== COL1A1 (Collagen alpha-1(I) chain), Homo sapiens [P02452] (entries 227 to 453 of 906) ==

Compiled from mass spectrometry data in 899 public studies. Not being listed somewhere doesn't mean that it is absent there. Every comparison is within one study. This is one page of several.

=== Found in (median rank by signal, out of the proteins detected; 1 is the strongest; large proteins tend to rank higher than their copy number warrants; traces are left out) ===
Ewing sarcoma xenograft tumors (Homo sapiens with Mus musculus); rank 390 of 5600 (1 study)
iPSC-derived cardioids; rank 360 of 4600 (1 study)
cord blood plasma; rank 65 of 150 (1 study)
wound fluid; rank 150 of 750 (1 study)
meningioma; rank 180 of 1100 (3 studies, 46 to 410)
left ventricle; rank 380 of 5000 (5 studies, 120 to 2300)
adrenal gland; rank 430 of 6300 (3 studies, 4 to 1700)
AC16 cells; rank 430 of 6500 (2 studies, 100 to 760)
BT40 cells; rank 370 of 4600 (1 study)
lymph node perfusate; rank 210 of 1500 (1 study)
adipocytes; rank 330 of 3700 (2 studies, 210 to 460)
anterior lens capsule; rank 400 of 5500 (1 study)
CD4+CCR6+ T cells; rank 390 of 5000 (1 study)
urine; rank 220 of 1500 (9 studies, middle half 76 to 320)
carotid atherosclerotic plaque; rank 310 of 3000 (2 studies, 53 to 560)
skeletal muscle; rank 270 of 2300 (14 studies, middle half 100 to 380)
thyroid; rank 250 of 1900 (3 studies, 17 to 1300)
PANC-1 and stellate cell co-culture; rank 270 of 2200 (1 study)
white matter; rank 320 of 3100 (4 studies, 240 to 1400)
occipital artery; rank 370 of 4200 (1 study)
myoblasts; rank 310 of 2700 (2 studies, 59 to 560)
blood outgrowth endothelial cells; rank 550 of 8300 (1 study)
bile duct; rank 320 of 2800 (2 studies, 1 to 640)
brainstem; rank 390 of 4000 (1 study)
ascending colon; rank 300 of 2300 (1 study)
seroma fluid; rank 92 of 210 (1 study)
lymph node; rank 290 of 2000 (1 study)
WPMY-1 cells; rank 360 of 3100 (1 study)
cerebral arteries; rank 140 of 430 (1 study)
placenta; rank 260 of 1500 (2 studies, 51 to 460)
lung tumor; rank 450 of 4700 (5 studies, 4 to 1000)
skeletal muscle fibers; rank 310 of 2000 (7 studies, 67 to 840)
cerebrospinal fluid; rank 190 of 750 (29 studies, middle half 150 to 240)
perirhinal cortex; rank 490 of 4900 (1 study)
cultured adipocytes; rank 550 of 6000 (1 study)
HFE cells; rank 290 of 1700 (1 study)
SK-N-BE(2) cells; rank 560 of 6000 (1 study)
NCI-H1650 cells; rank 420 of 3300 (1 study)
iPSC-derived endothelial cells; rank 600 of 6700 (1 study)
3D intestinal model (Homo sapiens with Entamoeba histolytica); rank 270 of 1200 (1 study)
trophectoderm stem cells; rank 420 of 3000 (1 study)
lung fibroblasts on scaffold; rank 150 of 390 (1 study)
duodenum; rank 280 of 1300 (2 studies, 180 to 390)
endometrial stromal cells; rank 280 of 1300 (1 study)
CHME3 cells; rank 490 of 3800 (1 study)
cerebral organoids; rank 650 of 6500 (6 studies, 34 to 4600)
1321N1 cells; rank 880 of 11000 (1 study)
SK-N-SH cells (Homo sapiens with West Nile virus); rank 480 of 3200 (1 study)
follicular fluid; rank 260 of 980 (1 study)
HFFF-TERT fibroblasts (Homo sapiens with Human betaherpesvirus 5); rank 720 of 7000 (2 studies, 170 to 1300)
glomerulus; rank 370 of 1800 (5 studies, 5 to 650)
heart left ventricle; rank 660 of 5500 (3 studies, 120 to 860)
cardiac endothelial cells; rank 820 of 8400 (1 study)
feces (microbial community with Homo sapiens); rank 260 of 820 (1 study)
iPSC-derived astrocytes; rank 750 of 6800 (4 studies, 280 to 2200)
hippocampus; rank 640 of 4800 (3 studies, 520 to 880)
blood plasma; rank 210 of 520 (9 studies, middle half 140 to 340)
BT-549 cells; rank 720 of 5900 (4 studies, 79 to 1300)
hippocampal graft (Homo sapiens with Mus musculus); rank 840 of 7600 (1 study)
Merkel cell carcinoma xenograft tumor (Homo sapiens with Mus musculus); rank 1000 of 11000 (1 study)
feces; rank 240 of 610 (1 study)
lung endothelial cells; rank 910 of 8500 (1 study)
tumor interstitial fluid; rank 370 of 1400 (2 studies, 310 to 420)
menstrual blood-derived mesenchymal stem cells; rank 360 of 1300 (1 study)
H460 cells; rank 830 of 6500 (1 study)
liver; rank 700 of 4700 (19 studies, middle half 280 to 1600)
brain; rank 740 of 5100 (3 studies, 75 to 990)
CA1 region of hippocampus; rank 760 of 5300 (1 study)
vestibular schwannoma; rank 240 of 530 (1 study)
diffuse intrinsic pontine glioma cells; rank 540 of 2600 (1 study)
LX-2 cells; rank 920 of 7300 (2 studies, 670 to 1200)
brown adipocytes; rank 600 of 3100 (1 study)
cholangiocytes; rank 960 of 7500 (1 study)
epiretinal membrane; rank 380 of 1200 (1 study)
appendix; rank 500 of 2000 (1 study)
liver sinusoidal endothelial cells; rank 920 of 6800 (1 study)
aqueous humor; rank 370 of 1100 (3 studies, 350 to 720)
surgical drain fluid; rank 460 of 1700 (1 study)
pheochromocytoma cells; rank 680 of 3600 (1 study)
kidney endothelial cells; rank 1100 of 8500 (1 study)
DKFZ-BT66 cells; rank 890 of 5700 (1 study)
cartilage; rank 300 of 620 (1 study)
myotubes; rank 600 of 2500 (3 studies, 98 to 950)
DAOY cells; rank 930 of 5900 (2 studies, 360 to 1500)
iPSC-derived macrophages; rank 970 of 6100 (2 studies, 350 to 1600)
seminal vesicle; rank 540 of 1800 (1 study)
prefrontal cortex; rank 880 of 4900 (2 studies, 520 to 1200)
bronchoalveolar lavage fluid; rank 480 of 1400 (2 studies, 440 to 530)
substantia nigra; rank 880 of 4800 (3 studies, 530 to 1000)
U2OS cells; rank 1000 of 6600 (13 studies, middle half 600 to 1800)
premotor cortex; rank 780 of 3700 (1 study)
OVCAR-8 cells; rank 1000 of 6600 (1 study)
LPS141 cells; rank 1200 of 8200 (1 study)
skeletal muscle interstitial fluid; rank 260 of 380 (1 study)
left atrial appendage; rank 620 of 2200 (1 study)
iris; rank 710 of 2800 (1 study)
carotid artery; rank 640 of 2200 (1 study)
drain fluid; rank 530 of 1500 (1 study)
myospheres; rank 680 of 2500 (1 study)
prostate tumor xenograft; rank 530 of 1500 (1 study)
pancreas; rank 700 of 2600 (7 studies, 1 to 1300)
AC16 cells (Homo sapiens with Severe acute respiratory syndrome coronavirus 2); rank 920 of 4400 (1 study)
BEAS-2B cells; rank 1000 of 5100 (2 studies, 970 to 1100)
naive pluripotent stem cells; rank 940 of 4300 (1 study)
epidermis; rank 620 of 1900 (3 studies, 61 to 720)
teratoma; rank 850 of 3400 (1 study)
hepatocyte spheroids; rank 850 of 3400 (2 studies, 610 to 1100)
H1792 cells; rank 810 of 2900 (1 study)
NLF cells; rank 910 of 3600 (1 study)
OE19 cells; rank 870 of 3200 (1 study)
rectal cancer; rank 980 of 4000 (1 study)
aortic endothelial cells; rank 1400 of 8600 (1 study)
SK-N-SH cells (Homo sapiens with Japanese encephalitis virus); rank 900 of 3200 (1 study)
frontal lobe; rank 880 of 3000 (1 study)
HFF-1 cells (Homo sapiens with Human betaherpesvirus 5); rank 1200 of 5100 (1 study)
left ventricle myocardium; rank 890 of 2800 (1 study)
kidney cortex; rank 940 of 3100 (3 studies, 50 to 960)
iPSC-derived cardiac cells; rank 1400 of 6800 (1 study)
cerebellum; rank 1100 of 3700 (4 studies, 170 to 2000)
skeletal muscle organoids; rank 530 of 920 (1 study)
Caki-1 cells; rank 1000 of 3400 (1 study)
brain endothelial cells; rank 1600 of 8500 (1 study)
ileal surface epithelium; rank 580 of 1100 (1 study)
C-28/I2 cells; rank 1100 of 3800 (1 study)
cerebellar cortex; rank 510 of 790 (1 study)
lymphoma cell lines; rank 1800 of 9100 (1 study)
pericytes (Homo sapiens with Severe acute respiratory syndrome coronavirus 2); rank 1600 of 6500 (1 study)
pluripotent stem cells; rank 1500 of 5600 (1 study)
podocytes; rank 1000 of 2700 (2 studies, 730 to 1300)
iPSC-derived cardiomyocytes; rank 1400 of 4600 (6 studies, 490 to 2600)
colon organoids; rank 1800 of 7500 (1 study)
amygdala; rank 850 of 1700 (1 study)
left atrium; rank 1500 of 5300 (1 study)
pericytes; rank 1700 of 6500 (1 study)
uterine fluid; rank 1000 of 2400 (1 study)
SCC13 cells; rank 1400 of 4400 (1 study)
adipose tissue mast cells; rank 1200 of 3000 (1 study)
pericytes (Homo sapiens with Human immunodeficiency virus 1 with Severe acute respiratory syndrome coronavirus 2); rank 1700 of 6500 (1 study)
colon mucosa; rank 1200 of 3300 (3 studies, 400 to 1600)
granulosa cells; rank 1400 of 4000 (4 studies, 950 to 1900)
gingival epithelial cells; rank 740 of 1100 (1 study)
gastric tumor tissue; rank 850 of 1500 (1 study)
paraganglioma; rank 1300 of 3500 (1 study)
SH-SY5Y cells; rank 1900 of 7400 (4 studies, 570 to 6000)
SNU-387 cells; rank 1800 of 6300 (2 studies, 920 to 2700)
anus; rank 1200 of 2600 (1 study)
HFFF-TERT fibroblasts (Homo sapiens with human cytomegalovirus); rank 1800 of 5800 (1 study)
intermediate monocytes; rank 1500 of 4100 (1 study)
dental plaque (microbial community with Homo sapiens); rank 1200 of 2500 (1 study)
endothelial colony forming cells; rank 2200 of 8300 (1 study)
right ventricle myocardium; rank 1300 of 2600 (1 study)
mural thrombus; rank 1000 of 1700 (1 study)
HSMM-C3 cells; rank 1600 of 4100 (1 study)
temporal lobe; rank 1600 of 3800 (1 study)
HBEC3-KT cells; rank 1700 of 4600 (1 study)
entorhinal cortex; rank 1800 of 4800 (1 study)
Purkinje cells; rank 1600 of 3400 (1 study)
A1847 cells; rank 1800 of 4400 (1 study)
occipital cortex; rank 1700 of 3800 (1 study)
peripheral blood AML blasts; rank 2000 of 5500 (1 study)
H441 cells; rank 2400 of 7600 (1 study)
ChiPS4 cells; rank 1800 of 3900 (1 study)
neutrophils; rank 2000 of 5000 (1 study)
right atrium; rank 2100 of 5200 (2 studies, 2000 to 2200)
cerebral cortex; rank 2000 of 4600 (4 studies, 140 to 2200)
HUVEC; rank 2500 of 7500 (2 studies, 1200 to 3900)
peripheral blood leukemia cells; rank 2200 of 5600 (3 studies, 2100 to 2400)
retinal pigment epithelium; rank 2500 of 7100 (1 study)
iPSC-derived cardiomyocyte differentiation culture; rank 2000 of 4400 (1 study)
stem cell-derived islets; rank 2100 of 4700 (1 study)
SW620 cells; rank 2600 of 7200 (1 study)
ReN-derived astrocytes; rank 1500 of 2300 (1 study)
hepatocytes; rank 1800 of 3300 (3 studies, 1000 to 2200)
blood; rank 1900 of 3400 (1 study)
SK-OV-3 cells; rank 2300 of 4900 (2 studies, 2100 to 2400)
Ewing sarcoma cells; rank 2800 of 7300 (1 study)
BJ fibroblasts; rank 1700 of 2500 (1 study)
pancreatic duct-like organoids; rank 2100 of 3900 (1 study)
CuFi-5 cells; rank 2100 of 3700 (1 study)
QH cells; rank 2100 of 3500 (1 study)
AML blasts; rank 2500 of 5000 (1 study)
NT2-D1 cells; rank 2500 of 5000 (1 study)
gastric cancer cell lines; rank 3100 of 7500 (1 study)
ABC-1 cells; rank 2100 of 3300 (1 study)
jejunal mucosa; rank 3000 of 6400 (1 study)
293T cells; rank 2100 of 3200 (1 study)
tumor pericytes; rank 2900 of 5600 (1 study)
AML cells; rank 3200 of 6600 (1 study)
PNT1A cells; rank 2900 of 5300 (1 study)
RH36 cells; rank 2600 of 4300 (1 study)
induced pluripotent stem cells; rank 3400 of 7100 (7 studies, 2600 to 4200)
Panc-1 cells; rank 3800 of 8400 (3 studies, 2300 to 5400)
fibroblasts (Homo sapiens with human cytomegalovirus); rank 3400 of 6600 (1 study)
THP-1 cells (Homo sapiens with Semliki Forest virus); rank 3000 of 4900 (1 study)
A375 cells; rank 3400 of 6200 (1 study)
peripheral blood mononuclear cells; rank 3500 of 6300 (2 studies, 3100 to 3800)
iPS cells; rank 3700 of 7100 (2 studies, 2000 to 5400)
MCF-7 cells; rank 3800 of 7600 (3 studies, 1500 to 4400)
U-87 MG cells; rank 3300 of 5500 (2 studies, 1500 to 5100)
EGI-1 cells; rank 3400 of 5800 (1 study)
LM2 cells; rank 3800 of 7100 (1 study)
HEL cells; rank 3500 of 5500 (1 study)
ES-2 cells; rank 3300 of 4800 (1 study)
RD cells; rank 4200 of 7700 (2 studies, 2500 to 5900)
HEK293 cells; rank 3900 of 6400 (3 studies, 650 to 7100)
NCI-H1568 cells; rank 4100 of 7200 (1 study)
A549 cells; rank 3900 of 6300 (4 studies, 1900 to 4300)
MDA-MB-231 cells; rank 3500 of 5100 (5 studies, 620 to 4800)
H4 cells; rank 3500 of 5100 (1 study)
SUM159PT cells; rank 3900 of 6200 (2 studies, 3000 to 4800)
renal proximal tubular epithelial cells (Homo sapiens with BK polyomavirus); rank 4300 of 7500 (1 study)
SW480 cells; rank 3600 of 5200 (1 study)
renal proximal tubular epithelial cells; rank 4400 of 7500 (1 study)
Huh7 cells; rank 5200 of 10000 (2 studies, 5000 to 5500)
THP-1 macrophages; rank 3900 of 5600 (1 study)
A549 cells (Homo sapiens with Simian adenovirus Y25 with Severe acute respiratory syndrome coronavirus 2); rank 4300 of 6400 (1 study)
NB1 cells; rank 4500 of 6700 (1 study)
PSN1 cells; rank 5200 of 8900 (1 study)
HAP1 cells; rank 4900 of 7800 (2 studies, 4800 to 5000)
HCT116 cells; rank 5600 of 9900 (2 studies, 5200 to 6000)
SK-MEL-28 cells; rank 6100 of 11000 (1 study)
T-REx-293 cells; rank 5900 of 8900 (1 study)
SW1463 cells; rank 5900 of 8600 (1 study)

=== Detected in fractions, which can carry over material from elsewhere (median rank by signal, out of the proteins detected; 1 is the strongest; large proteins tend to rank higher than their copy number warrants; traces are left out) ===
3D bone model, culture medium; rank 1 of 2300 (1 study)
WI-26 fibroblasts, culture medium; rank 1 of 2000 (1 study)
adipocytes, culture medium; rank 1 of 1600 (1 study)
lung, insoluble fraction; rank 1 of 1400 (1 study)